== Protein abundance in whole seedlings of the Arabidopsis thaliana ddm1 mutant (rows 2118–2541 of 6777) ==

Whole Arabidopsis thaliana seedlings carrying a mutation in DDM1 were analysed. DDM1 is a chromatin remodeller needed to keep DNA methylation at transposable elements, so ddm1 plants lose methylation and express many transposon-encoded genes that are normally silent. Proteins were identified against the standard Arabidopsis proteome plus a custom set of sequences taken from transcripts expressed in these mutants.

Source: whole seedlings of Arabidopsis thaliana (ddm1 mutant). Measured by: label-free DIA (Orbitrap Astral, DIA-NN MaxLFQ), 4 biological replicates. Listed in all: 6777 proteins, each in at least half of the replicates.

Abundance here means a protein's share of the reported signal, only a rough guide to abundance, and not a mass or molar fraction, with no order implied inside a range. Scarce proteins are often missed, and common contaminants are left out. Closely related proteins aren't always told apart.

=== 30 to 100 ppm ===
AAO2 (Indole-3-acetaldehyde oxidase); ABCF1 (ABC transporter F family member 1); ABCI20 (ABC transporter I family member 20); ADT6 (Arogenate dehydratase/prephenate dehydratase 6, chloroplastic); AGD7 (ADP-ribosylation factor GTPase-activating protein AGD7); AHL19 (AT-hook motif nuclear-localized protein 19); AHL9 (AT-hook motif nuclear-localized protein 9); AIM1 (Peroxisomal fatty acid beta-oxidation multifunctional protein AIM1); AKR4C10 (Aldo-keto reductase family 4 member C10); ALDH3F1 (Aldehyde dehydrogenase family 3 member F1); ALDH3H1 (Aldehyde dehydrogenase family 3 member H1); AMI1 (Amidase 1); APM1 (Aminopeptidase M1); ARD3 (Acireductone dioxygenase 3); ARGAH1 (Arginase 1, mitochondrial); ARS1 (Protein ABA AND ROS SENSITIVE 1); AT12CYS-1 (CHCH domain protein); At1g01170 (At1g01170); At1g02150 (Pentatricopeptide repeat-containing protein At1g02150); At1g04430 (Probable methyltransferase PMT8); At1g07360 (Zinc finger CCCH domain-containing protein 4); At1g08370 (mRNA-decapping enzyme-like protein).
At1g11360 (AT1G11360 protein); At1g19130 (RmlC-like jelly roll fold protein); At1g28660 (GDSL esterase/lipase At1g28660); At1g33600 (Leucine-rich repeat (LRR) family protein); At1g36730 (Probable eukaryotic translation initiation factor 5-1); At1g44835 (YbaK/aminoacyl-tRNA synthetase-associated domain-containing protein); At1g49740 (F14J22.5 protein); At1g50380 (Prolyl endopeptidase); At1g50450 (At1g50450/F11F12_20); At1g60990 (Putative transferase At1g60990, chloroplastic); At1g61900 (Uncharacterized GPI-anchored protein At1g61900); At1g66820 (Glycine-rich protein); At1g72880 (At1g72880); At1g79990 (Coatomer subunit beta'-1); At2g05830 (Methylthioribose-1-phosphate isomerase); At2g24280 (Alpha/beta-Hydrolases superfamily protein); At2g24420 (AT2G24420 protein); At2g25430 (Putative clathrin assembly protein At2g25430); At2g32520 (Alpha/beta-Hydrolases superfamily protein); At2g34160 (Uncharacterized protein At2g34160); At2g35830 (At2g35830/F11F19.26); At2g36145 (Expressed protein).
At2g36835 (Expressed protein); At2g37500 (Arginine biosynthesis bifunctional protein ArgJ, chloroplastic); At2g40600 (Appr-1-p processing enzyme family protein); At2g47640 (Small nuclear ribonucleoprotein Sm D2); At2g47970 (NPL4-like protein 2); At3g02770 (Putative 4-hydroxy-4-methyl-2-oxoglutarate aldolase 1); At3g03920 (Putative H/ACA ribonucleoprotein complex subunit 1-like protein 1); At3g04650 (AT3g04650/F7O18_13); At3g05760 (AT3g05760/F10A16_5); At3g12640 (RNA binding (RRM/RBD/RNP motifs) family protein); At3g15090 (AT3g15090/K15M2_24); At3g17520 (Late embryogenesis abundant protein (LEA) family protein); At3g17770 (At3g17770); At3g18050 (GPI-anchored protein); At3g20790 (NAD(P)-binding Rossmann-fold superfamily protein); At3g32930 (6,7-dimethyl-8-ribityllumazine synthase); At3g57050 (Cystathionine beta-lyase, chloroplastic); At3g59040 (Pentatricopeptide repeat-containing protein At3g59040); At3g59780 (Rhodanese/Cell cycle control phosphatase superfamily protein); At4g01037 (Protein WHAT'S THIS FACTOR 1 homolog, chloroplastic); At4g01870 (TolB protein-like protein); At4g17830 (Acetylornithine deacetylase).
At4g19880 (Glutathione S-transferase family protein); At4g21660 (At4g21660); At4g22485 (Bifunctional inhibitor/lipid-transfer protein/seed storage 2S albumin superfamily protein); At4g24090 (At4g24090); At4g24780 (Probable pectate lyase 18); At4g24930 (Thylakoid lumenal 17.9 kDa protein, chloroplastic); At4g27450 (AT4g27450/F27G19_50); At4g27700 (Rhodanese-like domain-containing protein 14, chloroplastic); At4g28300 (Formin-like protein (DUF1421)); At4g28940 (Phosphorylase superfamily protein); At4g29120 (Probable 3-hydroxyisobutyrate dehydrogenase-like 1, mitochondrial); At4g29670 (Thioredoxin-like 2-2, chloroplastic); At4g32590 (2Fe-2S ferredoxin-like superfamily protein); At4g32940 (Vacuolar-processing enzyme gamma-isozyme); At5g03660 (AT5g03660/F17C15_80); At5g08100 (Isoaspartyl peptidase/L-asparaginase 1); At5g08180 (H/ACA ribonucleoprotein complex subunit 2-like protein); At5g11770 (NADH dehydrogenase [ubiquinone] iron-sulfur protein 7, mitochondrial); At5g11900 (Translation machinery-associated protein 22); At5g14720 (Protein kinase superfamily protein); At5g15270 (RNA-binding KH domain-containing protein); At5g19240 (Uncharacterized GPI-anchored protein At5g19240).
At5g19860 (At5g19860); At5g20130 (At5g20130); At5g38830 (Cysteine--tRNA ligase 2, cytoplasmic); At5g38840 (Kanadaptin-like protein); At5g45170 (Haloacid dehalogenase-like hydrolase (HAD) superfamily protein); At5g45510 (Probable disease resistance protein At5g45510); At5g46420 (16S rRNA processing protein RimM family); At5g48380 (Probably inactive leucine-rich repeat receptor-like protein kinase At5g48380); At5g64460 (Phosphoglycerate mutase-like protein 1); At5g66550 (Maf-like protein); ATEH1 (Calcium-binding EF hand family protein); ATEH2 (Calcium-binding EF hand family protein); ATJ2 (Chaperone protein dnaJ 2); ATS3B (Embryo-specific protein ATS3B); BGAL10 (Beta-galactosidase 10); BGLC3 (Glycosyl hydrolase family protein); BIG (Auxin transport protein BIG); BRR2A (DExH-box ATP-dependent RNA helicase DExH12); C7A10.830 (Alpha/beta-Hydrolases superfamily protein); CAS (Exportin-2); CATHB2 (Cathepsin B-like protease 2); CBE1 (Chorismate synthase).
CBSDUF2 (DUF21 domain-containing protein At4g14230); CBSX1 (CBS domain-containing protein CBSX1, chloroplastic); CCaP2 (Cytosolic calcium-binding protein 2); CCR4-1 (Carbon catabolite repressor protein 4 homolog 1); CCT6B (T-complex protein 1 subunit zeta 2); CDA1 (Cytidine deaminase 1); CEL1 (Endoglucanase 8); CHL (Chloroplastic lipocalin); CIA1 (Protein CIA1); CID3 (Polyadenylate-binding protein-interacting protein 3); CINV1 (Alkaline/neutral invertase CINV1); CKA1 (Casein kinase II subunit alpha-1); CLO (110 kDa U5 small nuclear ribonucleoprotein component CLO); CLPP2 (ATP-dependent Clp protease proteolytic subunit 2, mitochondrial); CLPR2 (ATP-dependent Clp protease proteolytic subunit-related protein 2, chloroplastic); CLSC5 (Probable methyltransferase At1g29790); COG4 (Conserved oligomeric Golgi complex subunit 4); CRL1 (NAD(P)-binding Rossmann-fold superfamily protein); CRR6 (Protein CHLORORESPIRATORY REDUCTION 6, chloroplastic); CRT3 (Calreticulin-3); CSN2 (COP9 signalosome complex subunit 2); CSY3 (Citrate synthase 3, peroxisomal).
CUL1 (Cullin-1); CUTA (Protein CutA, chloroplastic); CYC1-2 (Cytochrome c1 2, heme protein, mitochondrial); CYCLASE2 (Cyclase-like protein 2); CYP28 (Peptidyl-prolyl cis-trans isomerase CYP28, chloroplastic); CYP97B3 (Cytochrome P450 97B3, chloroplastic); DCF (HXXXD-type acyl-transferase family protein); DEGP5 (Protease Do-like 5, chloroplastic); DIN4 (2-oxoisovalerate dehydrogenase subunit beta 2, mitochondrial); DL3925W (60S ribosome subunit biogenesis protein NIP7 homolog); DL4130C (Transmembrane protein); DL4250W (At4g16450); DRMH1 (Dormancy-associated protein homolog 1); DRT100 (DNA damage-repair/toleration protein DRT100); ECH2 (Enoyl-CoA hydratase 2, peroxisomal); ECHIA (Probable enoyl-CoA hydratase 1, peroxisomal); EDD1 (Glycine--tRNA ligase, chloroplastic/mitochondrial 2); EGY2 (Probable zinc metalloprotease EGY2, chloroplastic); EMB2004 (RNI-like superfamily protein); EMB2444 (Splicing factor 3B subunit 4); EMB2738 (GTPase Der); EMB2768 (Tyrosine--tRNA ligase, chloroplastic/mitochondrial).
ENGB-2 (AT5g11480/F15N18_70); ERD7 (Protein EARLY-RESPONSIVE TO DEHYDRATION 7, chloroplastic); EXPA2 (Expansin-A2); F11M15.26 (At1g51400/F5D21_10); F13G24.260 (Furry); F22D16.19 (F22D16.19 protein); F24D7.19 (At1g63610); F6I1.13 (Small ribosomal subunit protein mS29); F9D12.8 (F9D12.8 protein); FAD7 (sn-2 acyl-lipid omega-3 desaturase (ferredoxin), chloroplastic); FAP1 (Fatty-acid-binding protein 1); FKBP12 (Peptidyl-prolyl cis-trans isomerase FKBP12); FKBP19 (Peptidyl-prolyl cis-trans isomerase FKBP19, chloroplastic); FLN1 (Fructokinase-like 1, chloroplastic); FLN2 (Fructokinase-like 2, chloroplastic); FMT (Clustered mitochondria protein); FOLD4 (Bifunctional protein FolD 4, chloroplastic); FPS1 (Farnesyl pyrophosphate synthase 1, mitochondrial); FREE1 (Protein FREE1); FUC95A (Alpha-L-fucosidase 2); G6PD6 (Glucose-6-phosphate 1-dehydrogenase 6, cytoplasmic); GAUT1 (Polygalacturonate 4-alpha-galacturonosyltransferase).
GC5 (Golgin candidate 5); GER1 (GDP-L-fucose synthase 1); GGT3 (Glutathione hydrolase 3); GRXC4 (Glutaredoxin-C4); GSTF6 (Glutathione S-transferase F6); GULLO5 (L-gulonolactone oxidase 5); GYRBM (DNA gyrase subunit B, mitochondrial); HAT (Zinc finger BED domain-containing protein DAYSLEEPER); HEL (Hevein-like preproprotein); HEN4 (KH domain-containing protein HEN4); HLB1 (Protein HLB1); HMGB5 (High mobility group B protein 5); HON4 (At3g18035); HS1 (Stress-response A/B barrel domain-containing protein HS1); HSP70-15 (Heat shock 70 kDa protein 15); ICL (Isocitrate lyase); ICR3 (Interactor of constitutive active ROPs 3); IDD5 (Protein indeterminate-domain 5, chloroplastic); IGMT5 (Indole glucosinolate O-methyltransferase 5); IMB4 (ARM repeat superfamily protein); IPP2 (Isopentenyl-diphosphate Delta-isomerase II, chloroplastic); IPS1 (Inositol-3-phosphate synthase isozyme 1).
IQD2 (Protein IQ-DOMAIN 2); IQD31 (Protein IQ-DOMAIN 31); JAL4 (Jacalin-related lectin 4); KAT5 (3-ketoacyl-CoA thiolase 5, peroxisomal); KEA1 (K(+) efflux antiporter 1, chloroplastic); KING1 (SNF1-related protein kinase regulatory subunit gamma-1); KLCR1 (Protein KINESIN LIGHT CHAIN-RELATED 1); LACS2 (Long chain acyl-CoA synthetase 2); LGALDH (L-galactose dehydrogenase); LIL3.2 (Light-harvesting complex-like protein 3 isotype 2, chloroplastic); LIP2 (Octanoyltransferase LIP2, mitochondrial); LTPG11 (Non-specific lipid transfer protein GPI-anchored 11); MAG5 (Protein transport protein SEC16A homolog); MAP65-1 (65-kDa microtubule-associated protein 1); MCCA (Methylcrotonoyl-CoA carboxylase subunit alpha, mitochondrial); MDAR3 (Monodehydroascorbate reductase 3); MDF20.11 (RNA-binding (RRM/RBD/RNP motifs) family protein); MENB (1,4-dihydroxy-2-naphthoyl-CoA synthase, peroxisomal); MJB24.14 (glucose-6-phosphate 1-epimerase); MKK2 (Mitogen-activated protein kinase kinase 2); MNJ8.18 (AT5g37360/MNJ8_150); MP3 (Probable steroid-binding protein 3).
MPK4 (Mitogen-activated protein kinase 4); MRF3 (MA3 DOMAIN-CONTAINING TRANSLATION REGULATORY FACTOR 3); MRO11.13 (MD-2-related lipid recognition domain-containing protein); MT-CYB (Cytochrome b); MTG10.17 (ATP-dependent Clp protease ATP-binding subunit); MTN2 (5'-methylthioadenosine/S-adenosylhomocysteine nucleosidase); MURE (UDP-N-acetylmuramoyl-L-alanyl-D-glutamate--2,6-diaminopimelate ligase MurE homolog, chloroplastic); MUSE7 (28 kDa heat/acid-stable phosphoprotein-like protein); MVP1 (Inactive GDSL esterase/lipase-like protein 25); MXC17.8 (AT5g24690/MXC17_8); NADP-ME4 (NADP-dependent malic enzyme 4, chloroplastic); NBP35 (Cytosolic Fe-S cluster assembly factor NBP35); NCA1 (Protein NCA1); ndhH (NAD(P)H-quinone oxidoreductase subunit H, chloroplastic); ndhK (NAD(P)H-quinone oxidoreductase subunit K, chloroplastic); NDHV (DUF2996 family protein); NIFU1 (NifU-like protein 1, chloroplastic); NIFU2 (NifU-like protein 2, chloroplastic); NIFU4 (NifU-like protein 4, mitochondrial); NIT3 (Nitrilase 3); NRPB12 (DNA-directed RNA polymerases II, IV and V subunit 12); NSF (Vesicle-fusing ATPase).
NTR1 (Thioredoxin reductase 1, mitochondrial); NUDT1 (Nudix hydrolase 1); NUDT26 (Nudix hydrolase 26, chloroplastic); NUDT3 (Nudix hydrolase 3); NUP62 (Nuclear pore complex protein NUP62); OEP162 (Outer envelope pore protein 16-2, chloroplastic); OFUT1 (O-fucosyltransferase 1); OHP2 (Light-harvesting complex-like protein OHP2, chloroplastic); OMR1 (Threonine dehydratase biosynthetic, chloroplastic); OS9 (Protein OS-9 homolog); OTU2 (OVARIAN TUMOR DOMAIN-containing deubiquitinating enzyme 2); OTU5 (OVARIAN TUMOR DOMAIN-containing deubiquitinating enzyme 5); OVA4 (Tryptophan--tRNA ligase, chloroplastic/mitochondrial); OVA5 (Lysine--tRNA ligase, chloroplastic/mitochondrial); OVA9 (Glutamine--tRNA ligase, cytoplasmic); PAP85 (Vicilin-like seed storage protein At3g22640); PCS1 (Glutathione gamma-glutamylcysteinyltransferase 1); PDCB1 (PLASMODESMATA CALLOSE-BINDING PROTEIN 1); PDE338 (Protein PIGMENT DEFECTIVE 338, chloroplastic); PDIL1-5 (Protein disulfide isomerase-like 1-5); PDIL2-3 (Protein disulfide-isomerase 2-3); PDK ([Pyruvate dehydrogenase (acetyl-transferring)] kinase, mitochondrial).
PER17 (Peroxidase 17); PER21 (Peroxidase 21); PER39 (Peroxidase 39); PER55 (Peroxidase 55); PFK1 (ATP-dependent 6-phosphofructokinase 1); PHB2 (Prohibitin-2, mitochondrial); PHT2-1 (Inorganic phosphate transporter 2-1, chloroplastic); PK (Pyridoxal kinase); PPA2 (Soluble inorganic pyrophosphatase 2); PPC4-2 (Probable protein phosphatase 2C 21); PPD1 (PsbP domain-containing protein 1, chloroplastic); PPD3 (PsbP domain-containing protein 3, chloroplastic); PPD4 (PsbP domain-containing protein 4, chloroplastic); PPI1 (Proton pump-interactor 1); PRFB1 (Peptide chain release factor PrfB1, chloroplastic); PRMT10 (Protein arginine N-methyltransferase PRMT10); PROC1 (Pyrroline-5-carboxylate reductase); PRP19A (Pre-mRNA-processing factor 19 homolog 1); PSAT2 (Phosphoserine aminotransferase 2, chloroplastic); PSL5 (Probable glucan 1,3-alpha-glucosidase); PUR7 (Phosphoribosylaminoimidazole-succinocarboxamide synthase, chloroplastic); PYD3 (Beta-ureidopropionase).
PYR4 (Dihydroorotase, mitochondrial); PYRD (Riboflavin biosynthesis protein PYRD, chloroplastic); PYRR (Riboflavin biosynthesis protein PYRR, chloroplastic); QCR7-1 (Cytochrome b-c1 complex subunit 7-1, mitochondrial); QS (Quinolinate synthase, chloroplastic); RABB1C (Ras-related protein RABB1c); RABD2C (Ras-related protein RABD2c); RABF1 (Ras-related protein RABF1); RABH1B (Ras-related protein RABH1b); RAD23B (Ubiquitin receptor RAD23b); RBG3 (Glycine-rich RNA-binding protein 3, mitochondrial); RBP47A (Polyadenylate-binding protein RBP47A); RFC4 (Replication factor C subunit 4); RFNR2 (Ferredoxin--NADP reductase, root isozyme 2, chloroplastic); RH6 (DEAD-box ATP-dependent RNA helicase 6); RHM2 (Trifunctional UDP-glucose 4,6-dehydratase/UDP-4-keto-6-deoxy-D-glucose 3,5-epimerase/UDP-4-keto-L-rhamnose-reductase RHM2); RKL1 (Probable inactive receptor kinase At1g48480); RPL14A (Large ribosomal subunit protein eL14z); RPL2-N (Large ribosomal subunit protein uL2mz, N-terminal part); RPL28 (Large ribosomal subunit protein bL28c); RPL35B (Large ribosomal subunit protein uL29y); RPN12A (26S proteasome non-ATPase regulatory subunit 8 homolog A).
RPP3A (Large ribosomal subunit protein P3z); S-ACP-DES1 (Stearoyl-[acyl-carrier-protein] 9-desaturase 1, chloroplastic); SAC9 (Probable phosphoinositide phosphatase SAC9); SBT4.12 (Subtilisin-like protease SBT4.12); SC35 (Serine/arginine-rich splicing factor SC35); SCPL34 (Serine carboxypeptidase-like 34); SCPL49 (Serine carboxypeptidase-like 49); SD25 (G-type lectin S-receptor-like serine/threonine-protein kinase SD2-5); SDR4 (Short-chain dehydrogenase reductase 4); SEC23B (Protein transport protein SEC23 B); SEC3A (Exocyst complex component SEC3A); SEC5A (Exocyst complex component SEC5A); SEU (Transcriptional corepressor SEUSS); SKP1B (SKP1-like protein 1B); SKS4 (At4g22010); SMC3 (Structural maintenance of chromosomes protein 3); SOT16 (Cytosolic sulfotransferase 16); SOT18 (Cytosolic sulfotransferase 18); SPR1 (Protein SPIRAL1); SR34 (Serine/arginine-rich-splicing factor SR34); SRK2D (Serine/threonine-protein kinase SRK2D); SRK2G (Serine/threonine-protein kinase SRK2G).
STR10 (Rhodanese-like domain-containing protein 10); STR11 (Rhodanese-like domain-containing protein 11, chloroplastic); STR18 (Thiosulfate sulfurtransferase 18); STY46 (Serine/threonine-protein kinase STY46); SWIB6 (Expressed protein); SYT1 (Synaptotagmin-1); T12H20.10 (Phosphoenolpyruvate carboxylase family protein); T15F16.8 (Microfibrillar-associated protein-like protein); T22K18.16 (AT3g10020/T22K18_16); T23J7.130 (Aldose 1-epimerase); T5N23_120 (Dentin sialophosphoprotein-like protein); TATA (Sec-independent protein translocase protein TATA, chloroplastic); TCP7 (Transcription factor TCP7); TGD2 (Protein TRIGALACTOSYLDIACYLGLYCEROL 2, chloroplastic); TGG2 (Myrosinase 2); TIM17-2 (Mitochondrial import inner membrane translocase subunit TIM17-2); TLL1 (At1g45200); TMK1 (Receptor protein kinase TMK1); TMK4 (Receptor-like kinase TMK4); TOM2AH2 (Tetraspanin-18); TOM40-1 (Mitochondrial import receptor subunit TOM40-1); TON1A (Protein TONNEAU 1a).
TPR10 (Ankyrin repeat family protein); TRAPPC13 (At2g47960/T9J23.10); TRAPPC3 (Trafficking protein particle complex subunit); UBP12 (Ubiquitin C-terminal hydrolase 12); UBP1C (Oligouridylate-binding protein 1C); UGD3 (UDP-glucose 6-dehydrogenase 3); UGLYAH ((S)-ureidoglycine aminohydrolase); UGT73B1 (UDP-glycosyltransferase 73B1); UGT74C1 (UDP-glycosyltransferase 74C1); UGT74D1 (UDP-glycosyltransferase 74D1); UGT75D1 (UDP-glycosyltransferase 75D1); UGT78D1 (Flavonol-3-O-rhamnosyltransferase); UPF1 (Regulator of nonsense transcripts 1 homolog); UPL3 (E3 ubiquitin-protein ligase UPL3); UROS (Uroporphyrinogen-III synthase, chloroplastic); UXS2 (UDP-glucuronic acid decarboxylase 2); VEP1 (3-oxo-Delta(4,5)-steroid 5-beta-reductase); VHA-a3 (V-type proton ATPase subunit a3); VHA-D (V-type proton ATPase subunit D); VHA-d2 (V-type proton ATPase subunit d2); VLN4 (Villin-4); VPS29 (Vacuolar protein sorting-associated protein 29).
VSR4 (Vacuolar-sorting receptor 4); WHY3 (Single-stranded DNA-binding protein WHY3, chloroplastic); XCP2 (Cysteine protease XCP2); XK2 (Xylulose kinase 2); XTH31 (Xyloglucan endotransglucosylase/hydrolase protein 31); XTH6 (Probable xyloglucan endotransglucosylase/hydrolase protein 6); Y3IP1 (Ycf3-interacting protein 1, chloroplastic); YBEY (Endoribonuclease YBEY, chloroplastic); YMF19 (ATP synthase protein YMF19).

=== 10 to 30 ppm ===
AAE7 (Acetate/butyrate--CoA ligase AAE7, peroxisomal); AGD9 (Probable ADP-ribosylation factor GTPase-activating protein AGD9); ANN2 (Annexin D2); At1g54500 (At1g54500/F20D21_31); At1g60770 (Large ribosomal subunit protein mL101 (rPPR4)); At1g65230 (Transmembrane protein, putative (DUF2358)); At2g20280 (Zinc finger CCCH domain-containing protein 21); At2g32450 (Uncharacterized TPR repeat-containing protein At2g32450); At2g43945 (Cysteine sulfinate desulfinase/cysteine desulfurase and related enzymes); At3g27570 (AT3g27570/MMJ24_12); At5g17000 (2-alkenal reductase [NAD(P)(+)]); At5g17510 (Glutamine-rich protein); At5g66470 (GTPase ERA-like, chloroplastic); ATGLSA1 (DnaJ and Myb-like DNA-binding domain-containing protein); BCCP2 (Biotin carboxyl carrier protein of acetyl-CoA carboxylase 2, chloroplastic); BGLU26 (Beta-glucosidase 26, peroxisomal); CKL4 (Casein kinase 1-like protein 4); CSY2 (Citrate synthase 2, peroxisomal); CYP71B6 (Cytochrome P450 71B6); CYP97C1 (Carotene epsilon-monooxygenase, chloroplastic); F21O3.3 (glucan endo-1,3-beta-D-glucosidase); F23O10.17 (At1g69250).
FAAH (Fatty acid amide hydrolase); FKBP18 (Peptidyl-prolyl cis-trans isomerase FKBP18, chloroplastic); HIPP39 (Heavy metal-associated isoprenylated plant protein 39); I-2 (Protein phosphatase inhibitor 2); JAL8 (Jacalin-related lectin 8); KDSB (3-deoxy-manno-octulosonate cytidylyltransferase, mitochondrial); MBL20.10 (LETM1-like protein); MUK11.15 (Nuclear transport factor 2 (NTF2) family protein); NAD9 (NADH dehydrogenase [ubiquinone] iron-sulfur protein 3); PDIL1-6 (Protein disulfide isomerase-like 1-6); PFP-BETA2 (Pyrophosphate--fructose 6-phosphate 1-phosphotransferase subunit beta 2); PIRL4 (Plant intracellular Ras-group-related LRR protein 4); PUX4 (Plant UBX domain-containing protein 4); RABA1D (Ras-related protein RABA1d); RABD2B (Ras-related protein RABD2b); RBSK (Ribokinase); rpoC2 (DNA-directed RNA polymerase subunit beta''); TS2 (Threonine synthase 2, chloroplastic); U2A' (U2 small nuclear ribonucleoprotein A').